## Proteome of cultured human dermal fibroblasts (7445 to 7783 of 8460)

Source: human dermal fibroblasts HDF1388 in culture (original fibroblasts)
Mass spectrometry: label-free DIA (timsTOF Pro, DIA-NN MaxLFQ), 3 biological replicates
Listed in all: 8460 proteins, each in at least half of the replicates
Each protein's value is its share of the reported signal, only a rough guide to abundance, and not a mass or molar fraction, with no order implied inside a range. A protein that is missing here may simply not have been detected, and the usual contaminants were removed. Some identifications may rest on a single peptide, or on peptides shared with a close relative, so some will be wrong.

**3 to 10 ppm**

| gene | name |
| --- | --- |
| ABCA12 | Glucosylceramide transporter ABCA12 |
| ABI3BP | Target of Nesh-SH3 |
| ABTB1 | Ankyrin repeat and BTB/POZ domain-containing protein 1 |
| ACCS | 1-aminocyclopropane-1-carboxylate synthase-like protein 1 |
| AIRIM | AFG2-interacting ribosome maturation factor |
| AJUBA | LIM domain-containing protein ajuba |
| ALDH1A1 | Aldehyde dehydrogenase 1A1 |
| ALOX12 | Polyunsaturated fatty acid lipoxygenase ALOX12 |
| ANGEL2 | Protein angel homolog 2 |
| ANKH | Mineralization regulator ANKH |
| ANKRD39 | Ankyrin repeat domain-containing protein 39 |
| ANKRD40 | Ankyrin repeat domain-containing protein 40 |
| AP1G2 | AP-1 complex subunit gamma-like 2 |
| APLF | Aprataxin and PNK-like factor |
| APOL1 | Apolipoprotein L1 |
| APPBP2 | Amyloid protein-binding protein 2 |
| ARHGEF4 | Rho guanine nucleotide exchange factor 4 |
| ARID4B | AT-rich interactive domain-containing protein 4B |
| ARK2N | Protein ARK2N |
| ARL14EP | ARL14 effector protein |
| ARMC10 | Armadillo repeat-containing protein 10 |
| AZI2 | 5-azacytidine-induced protein 2 |
| B3GNT2 | N-acetyllactosaminide beta-1,3-N-acetylglucosaminyltransferase 2 |
| B4GALT5 | Beta-1,4-galactosyltransferase 5 |
| BAHD1 | Bromo adjacent homology domain-containing 1 protein |
| BANP | Protein BANP |
| BBX | HMG box transcription factor BBX |
| BCL7C | B-cell CLL/lymphoma 7 protein family member C |
| BCLAF3 | BCLAF1 and THRAP3 family member 3 |
| BDKRB2 | B2 bradykinin receptor |
| BLOC1S6 | Biogenesis of lysosome-related organelles complex 1 subunit 6 |
| BNIPL | Bcl-2/adenovirus E1B 19 kDa-interacting protein 2-like protein |
| BRMS1 | Breast cancer metastasis-suppressor 1 |
| C1orf52 | UPF0690 protein C1orf52 |
| C1QTNF3 | Complement C1q tumor necrosis factor-related protein 3 |
| CACNB1 | Voltage-dependent L-type calcium channel subunit beta-1 |
| CARD10 | Caspase recruitment domain-containing protein 10 |
| CBX6 | Chromobox protein homolog 6 |
| CCDC125 | Coiled-coil domain-containing protein 125 |
| CCDC28A | Coiled-coil domain-containing protein 28A |
| CCDC81 | Coiled-coil domain-containing protein 81 |
| CCDC85B | Coiled-coil domain-containing protein 85B |
| CCNL1 | Cyclin-L1 |
| CDA | Cytidine deaminase |
| CDC42SE1 | CDC42 small effector protein 1 |
| CDCA2 | Cell division cycle-associated protein 2 |
| CDH18 | Cadherin-18 |
| CDK14 | Cyclin-dependent kinase 14 |
| CDK5RAP2 | CDK5 regulatory subunit-associated protein 2 |
| CHCHD10 | Coiled-coil-helix-coiled-coil-helix domain-containing protein 10, mitochondrial |
| CHCHD4 | Mitochondrial intermembrane space import and assembly protein 40 |
| CHIC2 | Cysteine-rich hydrophobic domain-containing protein 2 |
| CHML | Rab proteins geranylgeranyltransferase component A 2 |
| CILP | Cartilage intermediate layer protein 1 |
| CLCN6 | H(+)/Cl(-) exchange transporter 6 |
| CMC4 | Cx9C motif-containing protein 4 |
| CNNM4 | Metal transporter CNNM4 |
| COA5 | Cytochrome c oxidase assembly factor 5 |
| COL19A1 | Collagen alpha-1(XIX) chain |
| COL4A2 | Collagen alpha-2(IV) chain |
| COL5A3 | Collagen alpha-3(V) chain |
| CPEB2 | Cytoplasmic polyadenylation element-binding protein 2 |
| CPEB4 | Cytoplasmic polyadenylation element-binding protein 4 |
| CPT1C | Palmitoyl thioesterase CPT1C |
| CREBBP | CREB-binding protein |
| CSGALNACT1 | Chondroitin sulfate N-acetylgalactosaminyltransferase 1 |
| CSGALNACT2 | Chondroitin sulfate N-acetylgalactosaminyltransferase 2 |
| CTDSPL | CTD small phosphatase-like protein |
| CTNNAL1 | Alpha-catulin |
| CUX1 | Protein CASP |
| CYP4V2 | Cytochrome P450 4V2 |
| DCHS1 | Protocadherin-16 |
| DENND11 | DENN domain-containing protein 11 |
| DENND2A | DENN domain-containing protein 2A |
| DET1 | DET1 homolog |
| DGKZ | Diacylglycerol kinase zeta |
| DHX33 | ATP-dependent RNA helicase DHX33 |
| DHX35 | Probable ATP-dependent RNA helicase DHX35 |
| DMWD | Dystrophia myotonica WD repeat-containing protein |
| DNAAF2 | Protein kintoun |
| DNAJB9 | DnaJ homolog subfamily B member 9 |
| DNAJC15 | DnaJ homolog subfamily C member 15 |
| DNAJC25 | DnaJ homolog subfamily C member 25 |
| DNAL1 | Dynein axonemal light chain 1 |
| DOP1A | Protein DOP1A |
| DPH1 | 2-(3-amino-3-carboxypropyl)histidine synthase subunit 1 |
| DRAM2 | DNA damage-regulated autophagy modulator protein 2 |
| DSN1 | Kinetochore-associated protein DSN1 homolog |
| DTWD2 | tRNA-uridine aminocarboxypropyltransferase 2 |
| EDIL3 | EGF-like repeat and discoidin I-like domain-containing protein 3 |
| EEIG1 | Early estrogen-induced gene 1 protein |
| ENTPD5 | Nucleoside diphosphate phosphatase ENTPD5 |
| EPHA4 | Ephrin type-A receptor 4 |
| EPS8L1 | Epidermal growth factor receptor kinase substrate 8-like protein 1 |
| ERO1B | ERO1-like protein beta |
| ETV6 | Transcription factor ETV6 |
| EURL | Protein EURL homolog |
| EVC | EvC complex member EVC |
| EXOC6 | Exocyst complex component 6 |
| FAAP100 | Fanconi anemia core complex-associated protein 100 |
| FAM117B | Protein FAM117B |
| FAM118A | Protein FAM118A |
| FAM171A2 | Protein FAM171A2 |
| FAM241A | Uncharacterized protein FAM241A |
| FAM83G | Protein FAM83G |
| FBH1 | F-box DNA helicase 1 |
| FBXL12 | F-box/LRR-repeat protein 12 |
| FBXL2 | F-box/LRR-repeat protein 2 |
| FBXL4 | F-box/LRR-repeat protein 4 |
| FBXO10 | F-box only protein 10 |
| FBXO11 | F-box only protein 11 |
| FEM1B | Protein fem-1 homolog B |
| FGFR1OP2 | FGFR1 oncogene partner 2 |
| FKBP15 | FK506-binding protein 15 |
| FKBPL | FK506-binding protein-like |
| FKRP | Ribitol 5-phosphate transferase FKRP |
| FLRT3 | Leucine-rich repeat transmembrane protein FLRT3 |
| FOLH1B | Putative N-acetylated-alpha-linked acidic dipeptidase |
| FOXJ3 | Forkhead box protein J3 |
| GALNT6 | Polypeptide N-acetylgalactosaminyltransferase 6 |
| GBA2 | Non-lysosomal glucosylceramidase |
| GCK | Hexokinase-4 |
| GID4 | Glucose-induced degradation protein 4 homolog |
| GINS4 | DNA replication complex GINS protein SLD5 |
| GLCCI1 | Glucocorticoid-induced transcript 1 protein |
| GLI3 | Transcriptional activator GLI3 |
| GMIP | GEM-interacting protein |
| GPRASP2 | G-protein coupled receptor-associated sorting protein 2 |
| GRIK2 | Glutamate receptor ionotropic, kainate 2 |
| GRPEL2 | GrpE protein homolog 2, mitochondrial |
| GTF2H1 | General transcription factor IIH subunit 1 |
| GUF1 | Translation factor GUF1, mitochondrial |
| HAL | Histidine ammonia-lyase |
| HCRTR2 | Orexin receptor type 2 |
| HGD | Homogentisate 1,2-dioxygenase |
| HPDL | 4-hydroxyphenylpyruvate dioxygenase-like protein |
| HUNK | Hormonally up-regulated neu tumor-associated kinase |
| IDS | Iduronate 2-sulfatase |
| IFFO1 | Non-homologous end joining factor IFFO1 |
| IHO1 | Interactor of HORMAD1 protein 1 |
| IL1R1 | Interleukin-1 receptor type 1 |
| ING5 | Inhibitor of growth protein 5 |
| INPP5B | Type II inositol 1,4,5-trisphosphate 5-phosphatase |
| INPP5D | Phosphatidylinositol 3,4,5-trisphosphate 5-phosphatase 1 |
| INSR | Insulin receptor |
| IRAG1 | Inositol 1,4,5-triphosphate receptor associated 1 |
| IVNS1ABP | Influenza virus NS1A-binding protein |
| JADE3 | Protein Jade-3 |
| JMJD7 | Bifunctional peptidase and (3S)-lysyl hydroxylase JMJD7 |
| JUP | Junction plakoglobin |
| KATNBL1 | KATNB1-like protein 1 |
| KATNIP | Katanin-interacting protein |
| KDM2A | Lysine-specific demethylase 2A |
| KDM8 | Bifunctional peptidase and arginyl-hydroxylase JMJD5 |
| KHDC4 | KH homology domain-containing protein 4 |
| KIAA0319L | Dyslexia-associated protein KIAA0319-like protein |
| KIAA1958 | Uncharacterized protein KIAA1958 |
| KIF14 | Kinesin-like protein KIF14 |
| KIF4A | Chromosome-associated kinesin KIF4A |
| KIFC1 | Kinesin-like protein KIFC1 |
| KRCC1 | Lysine-rich coiled-coil protein 1 |
| LAMB3 | Laminin subunit beta-3 |
| LIN52 | Protein lin-52 homolog |
| LIN54 | Protein lin-54 homolog |
| LRCH2 | Leucine-rich repeat and calponin homology domain-containing protein 2 |
| LRRC2 | Leucine-rich repeat-containing protein 2 |
| LY6K | Lymphocyte antigen 6K |
| LY96 | Lymphocyte antigen 96 |
| LYNX1 | Ly-6/neurotoxin-like protein 1 |
| LYSMD1 | LysM and putative peptidoglycan-binding domain-containing protein 1 |
| MADD | MAP kinase-activating death domain protein |
| MAGED4 | Melanoma-associated antigen D4 |
| MAP4K2 | Mitogen-activated protein kinase kinase kinase kinase 2 |
| MARK4 | MAP/microtubule affinity-regulating kinase 4 |
| MAU2 | MAU2 chromatid cohesion factor homolog |
| MBIP | MAP3K12-binding inhibitory protein 1 |
| MED21 | Mediator of RNA polymerase II transcription subunit 21 |
| MEGF8 | Multiple epidermal growth factor-like domains protein 8 |
| METRNL | Meteorin-like protein |
| METTL2B | tRNA N(3)-cytidine methyltransferase METTL2B |
| MFSD6 | Major facilitator superfamily domain-containing protein 6 |
| MIS12 | Protein MIS12 homolog |
| MLLT3 | Protein AF-9 |
| MMACHC | Cyanocobalamin reductase / alkylcobalamin dealkylase |
| MMADHC | Cobalamin trafficking protein CblD |
| MORF4L2 | Mortality factor 4-like protein 2 |
| MPLKIP | M-phase-specific PLK1-interacting protein |
| MSMO1 | Methylsterol monooxygenase 1 |
| MT-ND2 | NADH-ubiquinone oxidoreductase chain 2 |
| MT1E | Metallothionein-1E |
| MTERF4 | Transcription termination factor 4, mitochondrial |
| MTO1 | 5-taurinomethyluridine-[tRNA] synthase subunit MTO1, mitochondrial |
| MYO7B | Unconventional myosin-VIIb |
| MYRIP | Rab effector MyRIP |
| NAA38 | N-alpha-acetyltransferase 38, NatC auxiliary subunit |
| NACAD | NAC-alpha domain-containing protein 1 |
| NDUFAF6 | NADH dehydrogenase (ubiquinone) complex I, assembly factor 6 |
| NFIA | Nuclear factor 1 A-type |
| NFKBIA | NF-kappa-B inhibitor alpha |
| NLRP10 | NACHT, LRR and PYD domains-containing protein 10 |
| NLRP12 | NACHT, LRR and PYD domains-containing protein 12 |
| NOCT | Nocturnin |
| NRSN2 | Neurensin-2 |
| NSD3 | Histone-lysine N-methyltransferase NSD3 |
| NSMCE2 | E3 SUMO-protein ligase NSE2 |
| NUDT18 | 8-oxo-dGDP phosphatase NUDT18 |
| NUF2 | Kinetochore protein Nuf2 |
| NYNRIN | Protein NYNRIN |
| OARD1 | ADP-ribose glycohydrolase OARD1 |
| ODF2 | Outer dense fiber protein 2 |
| ORAI1 | Calcium release-activated calcium channel protein 1 |
| P0DOX4 | Immunoglobulin epsilon heavy chain |
| PAN3 | PAN2-PAN3 deadenylation complex subunit PAN3 |
| PAXIP1 | PAX-interacting protein 1 |
| PCDH17 | Protocadherin-17 |
| PCGF5 | Polycomb group RING finger protein 5 |
| PCMTD1 | Protein-L-isoaspartate O-methyltransferase domain-containing protein 1 |
| PCMTD2 | Protein-L-isoaspartate O-methyltransferase domain-containing protein 2 |
| PDGFC | Platelet-derived growth factor C |
| PDSS1 | All trans-polyprenyl-diphosphate synthase PDSS1 |
| PET100 | Protein PET100 homolog, mitochondrial |
| PEX2 | Peroxisome biogenesis factor 2 |
| PFN3 | Profilin-3 |
| PGR | Progesterone receptor |
| PHF10 | PHD finger protein 10 |
| PHF21A | PHD finger protein 21A |
| PIAS2 | E3 SUMO-protein ligase PIAS2 |
| PID1 | PTB-containing, cubilin and LRP1-interacting protein |
| PLAT | Tissue-type plasminogen activator |
| PLK5 | Inactive serine/threonine-protein kinase PLK5 |
| PM20D2 | Xaa-Arg dipeptidase |
| PMS1 | PMS1 protein homolog 1 |
| POLG2 | DNA polymerase subunit gamma-2 |
| POLR3B | DNA-directed RNA polymerase III subunit RPC2 |
| POM121 | Nuclear envelope pore membrane protein POM 121 |
| POMT2 | Protein O-mannosyl-transferase 2 |
| PPP1R14C | Protein phosphatase 1 regulatory subunit 14C |
| PRDM10 | PR domain zinc finger protein 10 |
| PRIMPOL | DNA-directed primase/polymerase protein |
| PTCD1 | Pentatricopeptide repeat-containing protein 1, mitochondrial |
| PTPN4 | Tyrosine-protein phosphatase non-receptor type 4 |
| PTPRU | Receptor-type tyrosine-protein phosphatase U |
| RAD9A | Cell cycle checkpoint control protein RAD9A |
| RELB | Transcription factor RelB |
| RFX8 | DNA-binding protein RFX8 |
| RILPL2 | RILP-like protein 2 |
| RNPEPL1 | Aminopeptidase RNPEPL1 |
| RPP25 | Ribonuclease P protein subunit p25 |
| RPUSD4 | Pseudouridylate synthase RPUSD4, mitochondrial |
| RSRC2 | Arginine/serine-rich coiled-coil protein 2 |
| RTL8A | Retrotransposon Gag-like protein 8A |
| RTN4IP1 | NAD(P)H oxidoreductase RTN4IP1, mitochondrial |
| RXRB | Retinoic acid receptor RXR-beta |
| SAP30 | Histone deacetylase complex subunit SAP30 |
| SAP30L | Histone deacetylase complex subunit SAP30L |
| SCRIB | SCRIB overlapping open reading frame protein |
| SCYL3 | Protein-associating with the carboxyl-terminal domain of ezrin |
| SELENOS | Selenoprotein S |
| SENP6 | Sentrin-specific protease 6 |
| SERGEF | Secretion-regulating guanine nucleotide exchange factor |
| SETD2 | Histone-lysine N-methyltransferase SETD2 |
| SHB | SH2 domain-containing adapter protein B |
| SLC15A3 | Solute carrier family 15 member 3 |
| SLC25A25 | Mitochondrial adenyl nucleotide antiporter SLC25A25 |
| SLC30A10 | Calcium/manganese antiporter SLC30A10 |
| SLC35D1 | Nucleotide sugar transporter SLC35D1 |
| SLC38A9 | Neutral amino acid transporter 9 |
| SLC4A4 | Electrogenic sodium bicarbonate cotransporter 1 |
| SMAD3 | Mothers against decapentaplegic homolog 3 |
| SMIM19 | Small integral membrane protein 19 |
| SMPD2 | Sphingomyelin phosphodiesterase 2 |
| SNAPC3 | snRNA-activating protein complex subunit 3 |
| SNX13 | Sorting nexin-13 |
| SP3 | Transcription factor Sp3 |
| SPEG | Striated muscle preferentially expressed protein kinase |
| SPMAP2L | Sperm microtubule associated protein 2-like |
| SSC5D | Soluble scavenger receptor cysteine-rich domain-containing protein SSC5D |
| SUGCT | Succinyl-CoA:glutarate CoA-transferase |
| SUPT7L | STAGA complex 65 subunit gamma |
| SV2A | Synaptic vesicle glycoprotein 2A |
| SYS1 | Protein SYS1 homolog |
| TADA3 | Transcriptional adapter 3 |
| TAF3 | Transcription initiation factor TFIID subunit 3 |
| TAF5L | TAF5-like RNA polymerase II p300/CBP-associated factor-associated factor 65 kDa subunit 5L |
| TBC1D7 | TBC1 domain family member 7 |
| TCEAL1 | Transcription elongation factor A protein-like 1 |
| TCF20 | Transcription factor 20 |
| TEFM | Transcription elongation factor, mitochondrial |
| TEX15 | Testis-expressed protein 15 |
| TGS1 | Trimethylguanosine synthase |
| THAP11 | THAP domain-containing protein 11 |
| TMEM120B | Transmembrane protein 120B |
| TMEM138 | Transmembrane protein 138 |
| TMEM26 | Transmembrane protein 26 |
| TNFAIP3 | Tumor necrosis factor alpha-induced protein 3 |
| TNFAIP8 | Tumor necrosis factor alpha-induced protein 8 |
| TOE1 | Target of EGR1 protein 1 |
| TOM1L1 | TOM1-like protein 1 |
| TRANK1 | TPR and ankyrin repeat-containing protein 1 |
| TSEN2 | tRNA-splicing endonuclease subunit Sen2 |
| TSPAN4 | Tetraspanin-4 |
| TXNL4A | Thioredoxin-like protein 4A |
| TXNL4B | Thioredoxin-like protein 4B |
| UBE2T | Ubiquitin-conjugating enzyme E2 T |
| UBXN1 | UBX domain-containing protein 1 |
| UGCG | Ceramide glucosyltransferase |
| UNC119 | Protein unc-119 homolog A |
| USP22 | Ubiquitin carboxyl-terminal hydrolase 22 |
| USP33 | Ubiquitin carboxyl-terminal hydrolase 33 |
| UTP23 | rRNA-processing protein UTP23 homolog |
| VARS2 | Valine--tRNA ligase, mitochondrial |
| VCF1 | Protein VCF1 |
| VGLL3 | Transcription cofactor vestigial-like protein 3 |
| VMAC | Vimentin-type intermediate filament-associated coiled-coil protein |
| VPS13B | Intermembrane lipid transfer protein VPS13B |
| VPS54 | Vacuolar protein sorting-associated protein 54 |
| WASF3 | Actin-binding protein WASF3 |
| WDCP | WD repeat and coiled-coil-containing protein |
| WRAP53 | Telomerase Cajal body protein 1 |
| WWP2 | NEDD4-like E3 ubiquitin-protein ligase WWP2 |
| XAF1 | XIAP-associated factor 1 |
| XYLB | Xylulose kinase |
| YIPF3 | Protein YIPF3 |
| ZBTB38 | Zinc finger and BTB domain-containing protein 38 |
| ZBTB45 | Zinc finger and BTB domain-containing protein 45 |
| ZBTB7B | Zinc finger and BTB domain-containing protein 7B |
| ZCCHC3 | Zinc finger CCHC domain-containing protein 3 |
| ZNF217 | Zinc finger protein 217 |
| ZNF22 | Zinc finger protein 22 |
| ZNF226 | Zinc finger protein 226 |
| ZNF280C | Zinc finger protein 280C |
| ZNF451 | E3 SUMO-protein ligase ZNF451 |
| ZNF460 | Zinc finger protein 460 |
| ZNF512B | Zinc finger protein 512B |
| ZNF592 | Zinc finger protein 592 |
| ZNF688 | Zinc finger protein 688 |
| ZNHIT3 | Zinc finger HIT domain-containing protein 3 |
| ZSCAN18 | Zinc finger and SCAN domain-containing protein 18 |
| ZSCAN26 | Zinc finger and SCAN domain-containing protein 26 |